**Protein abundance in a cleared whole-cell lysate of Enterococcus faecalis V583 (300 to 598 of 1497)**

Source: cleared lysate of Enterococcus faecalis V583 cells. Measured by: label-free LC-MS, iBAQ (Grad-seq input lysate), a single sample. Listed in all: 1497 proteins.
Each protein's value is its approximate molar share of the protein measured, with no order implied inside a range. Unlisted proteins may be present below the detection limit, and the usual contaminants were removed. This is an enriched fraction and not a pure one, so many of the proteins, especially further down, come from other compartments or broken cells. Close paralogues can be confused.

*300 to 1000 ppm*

| Symbol | Protein id | Protein |
| --- | --- | --- |
| aroB | P0DH71 | 3-dehydroquinate synthase |
| cadA | Q830Z1 | Cadmium-translocating P-type ATPase |
| clpE | Q837W9 | ATP-dependent Clp protease, ATP-binding subunit ClpE |
| cmk | Q834T6 | Cytidylate kinase |
| cutC | Q830V2 | PF03932 family protein CutC |
| cysK | Q834Q6 | Cysteine synthase |
| cysS | Q839V5 | Cysteine--tRNA ligase |
| dltC | Q830N2 | D-alanyl carrier protein |
| dnaJ | Q835R5 | Chaperone protein DnaJ |
| EF_0017 | Q839Y2 | ABC transporter, ATP-binding protein |
| EF_0079 | Q839S7 | Gls24 protein |
| EF_0107 | Q820V7 | Transcriptional regulator, Crp/Fnr family |
| EF_0877 | Q837G5 | Oxidoreductase, aldo/keto reductase 2 family |
| EF_0911 | Q837D2 | Peptide ABC transporter, ATP-binding protein |
| EF_0912 | Q837D1 | Peptide ABC transporter, ATP-binding protein |
| EF_1142 | Q836H0 | Hydrolase, haloacid dehalogenase-like family |
| EF_1191 | Q836C4 | DegV family protein |
| EF_1340 | H7C6X9 | Pheromone cAM373 lipoprotein |
| EF_1580 | Q834Q9 | UPF0291 protein EF_1580 |
| EF_1616 | Q834M9 | CoA-binding domain protein |
| EF_1690 | Q834G3 | Oxidoreductase, short-chain dehydrogenase/reductase family |
| EF_1734 | Q834D2 | UPF0154 protein EF_1734 |
| EF_1936 | Q833L1 | Uncharacterized protein |
| EF_2022 | Q833D8 | Conserved domain protein |
| EF_2144 | Q832S4 | Lipoprotein, putative |
| EF_2201 | Q832M4 | Flavodoxin |
| EF_2203 | Q832M2 | Transcriptional regulator, TetR family |
| EF_2488 | Q831L6 | Lipoprotein, putative |
| EF_2500 | Q831K4 | GcvH family protein |
| EF_2656 | Q830W2 | Flavoprotein family protein |
| EF_2698 | Q830S4 | Tellurite resistance protein, putative |
| EF_2909 | Q82ZY8 | Iron-sulfur cluster biosynthesis protein |
| EF_2927 | Q82ZX0 | Hydrolase, haloacid dehalogenase-like family |
| EF_2932 | Q82ZW5 | Thiol peroxidase |
| EF_3028 | Q82ZM5 | Phenylalanine--tRNA ligase beta subunit |
| EF_3130 | Q82ZD4 | Uncharacterized protein |
| EF_3255 | Q82Z24 | FAD:protein FMN transferase |
| EF_3330 | Q82YV2 | Jag protein, putative |
| ftsY | Q82ZG3 | Signal recognition particle receptor FtsY |
| gatC | Q837V4 | Aspartyl/glutamyl-tRNA(Asn/Gln) amidotransferase subunit C |
| glxR | Q830A7 | 2-hydroxy-3-oxopropionate reductase |
| hisS | Q833I1 | Histidine--tRNA ligase |
| hslU | Q834K4 | ATP-dependent protease ATPase subunit HslU |
| ispD | Q832P8 | 2-C-methyl-D-erythritol 4-phosphate cytidylyltransferase |
| metC | Q838Z2 | Cystathionine beta-lyase |
| nadE | Q830Y9 | NH(3)-dependent NAD(+) synthetase |
| nagA-1 | Q835Q8 | N-acetylglucosamine-6-phosphate deacetylase |
| nrdF | Q838H8 | Ribonucleoside-diphosphate reductase subunit beta |
| panD | Q833S7 | Aspartate 1-decarboxylase |
| pepQ-2 | Q834C5 | Proline dipeptidase |
| phnA | Q835K3 | PhnA protein |
| proC | Q831S6 | Pyrroline-5-carboxylate reductase |
| repB-1 | H7C7A6 | Replication-associated protein RepB |
| rex1 | Q830Y0 | Redox-sensing transcriptional repressor Rex 1 |
| rpmI | Q837C8 | Large ribosomal subunit protein bL35 |
| secA | Q834A7 | Protein translocase subunit SecA |
| thyA | Q834R3 | Thymidylate synthase |
| vicR | Q836C2 | DNA-binding response regulator VicR |
| zwf | Q836V0 | Glucose-6-phosphate 1-dehydrogenase |

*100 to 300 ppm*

| Symbol | Protein id | Name |
| --- | --- | --- |
| acyP | Q831U6 | Acylphosphatase |
| argR | Q839Q6 | Arginine repressor |
| aroA | P0DH70 | 3-phosphoshikimate 1-carboxyvinyltransferase |
| aroC | Q834S2 | Chorismate synthase |
| atpA | Q834X9 | V-type ATP synthase alpha chain |
| atpB | Q834X8 | V-type ATP synthase beta chain |
| atpC | Q831A6 | ATP synthase epsilon chain |
| atpF | Q831A1 | ATP synthase subunit b |
| atpG | Q831A4 | ATP synthase gamma chain |
| atpH | Q831A2 | ATP synthase subunit delta |
| clpB | Q831Y7 | Chaperone protein ClpB |
| codY | Q834K5 | GTP-sensing transcriptional pleiotropic repressor CodY |
| cshB | Q835K0 | DEAD-box ATP-dependent RNA helicase CshB |
| def | Q82ZJ0 | Peptide deformylase |
| der | Q834T4 | GTPase Der |
| ecfT | Q839D3 | Energy-coupling factor transporter transmembrane protein EcfT |
| EF_0074 | Q820V8 | Transcriptional regulator, Crp/Fnr family |
| EF_0127 | Q839N6 | Restriction endonuclease type IV Mrr domain-containing protein |
| EF_0164 | Q839K1 | Lipoprotein, putative |
| EF_0169 | Q839J6 | Lipase/acylhydrolase |
| EF_0178 | Q839I7 | ABC transporter, ATP-binding protein |
| EF_0241 | P59631 | UPF0145 protein EF_0241 |
| EF_0247 | Q839C8 | Amino acid ABC transporter, amino acid-binding/permease protein |
| EF_0259 | Q839B7 | S4 RNA-binding domain protein |
| EF_0304 | Q838X9 | Lipoprotein, putative |
| EF_0367 | Q838R8 | HAD family hydrolase |
| EF_0601 | H7C7B6 | Transcriptional regulator, TetR family |
| EF_0630 | Q838D9 | Glyoxalase family protein |
| EF_0639 | Q838D1 | Low temperature requirement C protein, putative |
| EF_0661 | Q838B1 | Oligoendopeptidase F, putative |
| EF_0667 | Q838A5 | Phospholipase |
| EF_0684 | Q837Z0 | Cmp-binding protein, putative |
| EF_0687 | Q837Y7 | HIT family protein |
| EF_0698 | Q837X7 | Acetyltransferase, GNAT family |
| EF_0728 | Q837V0 | Uncharacterized RNA methyltransferase EF_0728 |
| EF_0766 | Q837R5 | Nucleotide-binding protein EF_0766 |
| EF_0773 | Q837Q9 | Uncharacterized protein |
| EF_0794 | Q837P0 | rRNA methylase |
| EF_0822 | Q837L5 | Hydrolase, haloacid dehalogenase-like family |
| EF_0863 | Q837H6 | Glycine betaine/carnitine/choline ABC transporter, glycine betaine/carnitine/choline-binding protein |
| EF_0891 | Q837F1 | Aminotransferase |
| EF_0910 | Q837D3 | Peptide ABC transporter, permease protein |
| EF_0940 | Q837A3 | Folate family ECF transporter S component |
| EF_0945 | Q836Z8 | Acetyltransferase, GNAT family |
| EF_0947 | Q836Z6 | Hydrolase, haloacid dehalogenase-like family |
| EF_0998 | Q836V5 | Pyridoxal phosphate homeostasis protein |
| EF_1008 | Q836U8 | Oxidoreductase, Gfo/Idh/MocA family |
| EF_1047 | Q836R1 | DUF177 domain-containing protein |
| EF_1111 | Q836K0 | Signal peptidase I |
| EF_1114 | Q836J7 | HTH hxlR-type domain-containing protein |
| EF_1123 | Q836I8 | Phosphoesterase |
| EF_1139 | Q820B0 | Glutamine amidotransferase, class I |
| EF_1152 | Q836G1 | THUMP domain-containing protein |
| EF_1153 | Q836G0 | Carboxypeptidase 1 |
| EF_1188 | Q836C7 | Acid sugar phosphatase |
| EF_1195 | Q836C0 | YycH protein |
| EF_1226 | Q835Z2 | Oxidoreductase, putative |
| EF_1227 | Q835Z1 | NADPH-dependent FMN reductase-like domain-containing protein |
| EF_1244 | Q835X4 | Oxidoreductase, Gfo/Idh/MocA family |
| EF_1260 | Q835W2 | DNA-binding response regulator |
| EF_1312 | Q835R3 | S1 RNA binding domain protein |
| EF_1314 | Q835R1 | Aspartate aminotransferase, putative |
| EF_1315 | Q835R0 | DUF2187 domain-containing protein |
| EF_1324 | Q835Q2 | DUF2969 domain-containing protein |
| EF_1358 | Q835L9 | Glycerol dehydrogenase, putative |
| EF_1360 | Q835L7 | Dihydroxyacetone kinase family protein |
| EF_1361 | Q835L6 | Dihydroxyacetone kinase family protein |
| EF_1363 | Q835L4 | Hydroxymethylglutaryl-CoA synthase |
| EF_1368 | Q835K9 | Bacterial archaeo-eukaryotic release factor family 6 domain-containing protein |
| EF_1373 | Q835K4 | DHH family protein |
| EF_1402 | Q835H5 | Cell division protein ZapA |
| EF_1408 | Q835G9 | ABC transporter, ATP-binding protein |
| EF_1422 | Q835F5 | Transcriptional regulator, Cro/CI family |
| EF_1494 | Q834Y3 | V-type ATPase, subunit K |
| EF_1510 | Q834W7 | MIP18 family-like domain-containing protein |
| EF_1524 | Q834V7 | DNA-binding protein |
| EF_1534 | Q834U8 | Peptidyl-prolyl cis-trans isomerase |
| EF_1553 | Q834T0 | TPR domain protein |
| EF_1570 | Q834R9 | DegV family protein |
| EF_1641 | Q834K8 | Iron compound ABC transporter, iron compound-binding protein |
| EF_1671 | Q834I1 | Oxidoreductase, zinc-binding |
| EF_1684 | Q834G9 | DegV family protein, putative |
| EF_1689 | Q834G4 | Lipopolysaccharide assembly protein A domain-containing protein |
| EF_1692 | Q834G1 | DUF1269 domain-containing protein |
| EF_1745 | Q834C3 | General stress protein |
| EF_1759 | Q834B0 | Phosphate ABC transporter, phosphate-binding protein |
| EF_1769 | Q834A2 | PTS system, IIB component, putative |
| EF_1918 | Q833M6 | Lactonase family protein |
| EF_1934 | Q833L3 | Conserved domain protein |
| EF_1977 | Q833H6 | DUF3013 family protein |
| EF_1982 | Q833H1 | Universal stress protein |
| EF_2019 | Q833E1 | Uncharacterized protein |
| EF_2057 | Q833B0 | Heptaprenyl diphosphate synthase, component II, putative |
| EF_2071 | Q832Z7 | Cysteine desulfurase |
| EF_2142 | Q832S6 | Transcriptional regulator, Cro/CI family |
| EF_2149 | Q832R9 | Uncharacterized protein |
| EF_2165 | Q832Q5 | NAD-dependent epimerase/dehydratase family protein |
| EF_2171 | Q832P9 | Epimerase/dehydratase, putative |
| EF_2181 | Q832P0 | Glycosyl transferase, group 2 family protein |
| EF_2182 | Q832N9 | ABC transporter, ATP-binding protein |
| EF_2341 | Q832A0 | Uncharacterized protein |
| EF_2342 | Q831Z9 | TFIIB-type zinc ribbon-containing protein |
| EF_2354 | Q831Y8 | Nucleoside 2-deoxyribosyltransferase |
| EF_2369 | Q831X6 | Uncharacterized protein |
| EF_2370 | Q831X5 | Oxidoreductase, Gfo/Idh/MocA family |
| EF_2390 | Q831V7 | Fe-S cluster assembly protein SufB |
| EF_2394 | Q831V3 | ABC transporter, ATP-binding protein |
| EF_2438 | Q831R2 | PTS system, IIA component |
| EF_2461 | Q831P0 | Inositol-1-monophosphatase |
| EF_2477 | Q831M6 | SPFH domain-containing protein |
| EF_2490 | Q831L4 | Uncharacterized protein |
| EF_2496 | Q831K8 | Lipoprotein |
| EF_2501 | Q831K3 | Arsenate reductase, putative |
| EF_2552 | Q831F8 | Threonylcarbamoyl-AMP synthase |
| EF_2583 | Q831C8 | Transcriptional regulator |
| EF_2586 | Q831C5 | Cobyric acid synthase, putative |
| EF_2587 | Q831C4 | Inosine-uridine preferring nucleoside hydrolase |
| EF_2603 | Q831B0 | PTS system, IIA component |
| EF_2626 | Q830Y8 | Nicotinate phosphoribosyltransferase |
| EF_2644 | Q830X4 | Diacylglycerol kinase catalytic domain protein |
| EF_2654 | Q830W4 | Alcohol dehydrogenase, zinc-containing |
| EF_2665 | Q830V4 | Putative tRNA (cytidine(34)-2-O)-methyltransferase |
| EF_2732 | Q830P4 | CBS domain protein |
| EF_2738 | Q830N9 | Thioredoxin reductase/glutathione-related protein |
| EF_2742 | Q830N6 | Metallo-beta-lactamase domain-containing protein |
| EF_2744 | Q830N4 | Peptidase, M42 family |
| EF_2787 | Q830J5 | Rhodanese family protein |
| EF_2793 | Q830I9 | DUF805 domain-containing protein |
| EF_2833 | Q830F4 | DUF4393 domain-containing protein |
| EF_2859 | Q830C9 | Probable tautomerase EF_2859 |
| EF_2870 | Q830C0 | HD domain protein |
| EF_2873 | Q830B7 | CP-type G domain-containing protein |
| EF_2893 | Q830A3 | Uncharacterized protein |
| EF_2895 | Q830A1 | Aminotransferase, class II |
| EF_2901 | Q82ZZ6 | D-isomer specific 2-hydroxyacid dehydrogenase family protein |
| EF_2902 | Q82ZZ5 | 2,3-cyclic-nucleotide 2-phosphodiesterase, putative |
| EF_2904 | Q82ZZ3 | Metallo-beta-lactamase domain-containing protein |
| EF_2954 | Q82ZU3 | Transcriptional regulator, Cro/CI family |
| EF_2965 | Q82ZT2 | PTS EIIB type-2 domain-containing protein |
| EF_3035 | Q82ZL8 | Universal stress protein |
| EF_3078 | Q82ZH9 | UPF0637 protein EF_3078 |
| EF_3095 | Q82ZG2 | Hydrolase, haloacid dehalogenase-like family |
| EF_3106 | Q82ZF4 | Peptide ABC transporter, peptide-binding protein |
| EF_3120 | Q820A8 | Serine/threonine protein kinase |
| EF_3121 | Q82ZE0 | Protein phosphatase 2C, putative |
| EF_3132 | Q82ZD2 | Transcriptional coactivator p15 (PC4) C-terminal domain-containing protein |
| EF_3150 | Q82ZB6 | Peptidase, M16 family |
| EF_3151 | Q82ZB5 | Peptidase M16 C-terminal domain-containing protein |
| EF_3158 | Q82ZA8 | Hydrolase, haloacid dehalogenase-like family |
| EF_3173 | Q82Z97 | Uncharacterized protein |
| EF_3178 | Q82Z92 | Peptidase, M20/M25/M40 family |
| EF_3271 | Q82Z08 | Nucleoside 2-deoxyribosyltransferase |
| EF_3280 | Q82YZ9 | Peptidase, U32 family, putative |
| EF_3299 | Q82YY2 | ATPase, ParA family |
| EF_A0032 | Q82YT3 | Lipoprotein, putative |
| EF_A0065 | Q82YR7 | Antitoxin |
| EF_A0066 | Q82YR6 | Type II toxin-antitoxin system RelE/ParE family toxin |
| EF_B0005 | Q82YN6 | Transcriptional regulator, Cro/CI family |
| EF_B0041 | Q82YK3 | DNA-binding protein |
| EF_B0065 | Q82YI0 | Uncharacterized protein |
| era | Q831T9 | GTPase Era |
| exoA | Q830P1 | Exodeoxyribonuclease |
| fabK | Q820T2 | Enoyl-(Acyl-carrier-protein) reductase II |
| ffh | Q834F5 | Signal recognition particle protein |
| fhs | Q834D6 | Formate--tetrahydrofolate ligase |
| folA | Q834R2 | Dihydrofolate reductase |
| folD | Q836W7 | Bifunctional protein FolD |
| ftsE | Q834A8 | Cell division ATP-binding protein FtsE |
| galE-2 | Q830J9 | UDP-glucose 4-epimerase |
| gap-1 | Q834V5 | Glyceraldehyde 3-phosphate dehydrogenase |
| gdhA | Q835G2 | Glutamate dehydrogenase |
| glnR | Q832Q9 | Regulatory protein GlnR |
| gpsA | Q834C1 | Glycerol-3-phosphate dehydrogenase [NAD(P)+] |
| gyrA | H7C793 | DNA gyrase subunit A |
| gyrB | Q839Z1 | DNA gyrase subunit B |
| htrA | Q82ZM6 | Serine protease DO |
| ilvE | Q833Y0 | Branched-chain-amino-acid aminotransferase |
| lepA | Q831Z0 | Elongation factor 4 |
| liaX | Q834B6 | Putative adhesin domain-containing protein LiaX |
| map | Q832M5 | Methionine aminopeptidase |
| mgsA | Q837A4 | Methylglyoxal synthase |
| mltG | Q82ZY2 | Endolytic murein transglycosylase |
| mnmA | Q820U1 | tRNA-specific 2-thiouridylase MnmA |
| mnmE | Q820T0 | tRNA modification GTPase MnmE |
| mnmG | Q82YX0 | tRNA uridine 5-carboxymethylaminomethyl modification enzyme MnmG |
| mreC | Q82ZJ4 | Cell shape-determining protein MreC |
| msrA | Q834H1 | Peptide methionine sulfoxide reductase MsrA |
| murA1 | Q836E5 | UDP-N-acetylglucosamine 1-carboxyvinyltransferase 1 |
| murD | O07108 | UDP-N-acetylmuramoylalanine--D-glutamate ligase |
| murG | O07109 | UDP-N-acetylglucosamine--N-acetylmuramyl-(pentapeptide) pyrophosphoryl-undecaprenol N-acetylglucosamine transferase |
| nagB | P59687 | Glucosamine-6-phosphate deaminase |
| nfo | Q834D0 | Probable endonuclease 4 |
| nrdD | Q830M6 | Anaerobic ribonucleoside-triphosphate reductase |
| nusB | Q836W8 | Transcription antitermination protein NusB |
| obg | Q834V4 | GTPase Obg |
| parC | Q834N0 | DNA topoisomerase 4 subunit A |
| pepC | Q838Y1 | Aminopeptidase C |
| pheS | Q836J6 | Phenylalanine--tRNA ligase alpha subunit |
| phoH | Q831T5 | PhoH-like protein |
| plsX | Q82ZE8 | Phosphate acyltransferase |
| polA | Q837G4 | DNA polymerase I |
| prfC | Q837X4 | Peptide chain release factor 3 |
| pstB1 | Q834B4 | Phosphate import ATP-binding protein PstB 1 |
| purK-2 | Q831Y3 | N5-carboxyaminoimidazole ribonucleotide synthase |
| pycA | Q831P4 | Pyruvate carboxylase |
| pyn | Q839J2 | Pyrimidine-nucleoside phosphorylase |
| pyrDA | P59626 | Probable dihydroorotate dehydrogenase A (fumarate) |
| pyrR | P0DH77 | Bifunctional protein pyrR |
| queA | Q837H2 | S-adenosylmethionine:tRNA ribosyltransferase-isomerase |
| rbfA | Q835U7 | Ribosome-binding factor A |
| ribF | Q835S8 | Riboflavin biosynthesis protein |
| rimM | Q833P4 | Ribosome maturation factor RimM |
| rimP | Q835V2 | Ribosome maturation factor RimP |
| rnc | Q82ZG1 | Ribonuclease 3 |
| rnj | Q836D0 | Ribonuclease J |
| rny | Q82Z99 | Ribonuclease Y |
| rph | Q836I9 | Multifunctional fusion protein |
| rpiA | Q839H2 | Ribose-5-phosphate isomerase A |
| sdhA-1 | Q839Q9 | L-serine dehydratase, iron-sulfur-dependent, alpha subunit |
| sdhB-1 | Q839R0 | L-serine dehydratase, iron-sulfur-dependent, beta subunit |
| secG | Q830Z4 | Preprotein translocase, SecG subunit |
| SecY | Q839E4 | Protein translocase subunit SecY |
| smpB | P59630 | SsrA-binding protein |
| tgt | Q837E7 | Queuine tRNA-ribosyltransferase |
| thiI | Q82ZW3 | Probable tRNA sulfurtransferase |
| thrB | Q831T0 | Homoserine kinase |
| thrC | Q831S9 | Threonine synthase |
| tmk | Q830L6 | Thymidylate kinase |
| topA | Q834K0 | DNA topoisomerase 1 |
| trhO | Q837T2 | tRNA uridine(34) hydroxylase |
| trmB | P59719 | tRNA (guanine-N(7)-)-methyltransferase |
| trmFO | Q834K1 | Methylenetetrahydrofolate--tRNA-(uracil-5-)-methyltransferase TrmFO |
| trpS | Q830U2 | Tryptophan--tRNA ligase |
| trxB | Q835N8 | Thioredoxin reductase |
| udk | Q837L2 | Uridine kinase |
| xpt | Q831Y0 | Xanthine phosphoribosyltransferase |
| xseB | Q836W5 | Exodeoxyribonuclease 7 small subunit |
| yabA | Q830M0 | Replication initiation control protein YabA |
| ybeY | Q831T7 | Endoribonuclease YbeY |
| yidC | Q82YV1 | Membrane protein insertase YidC |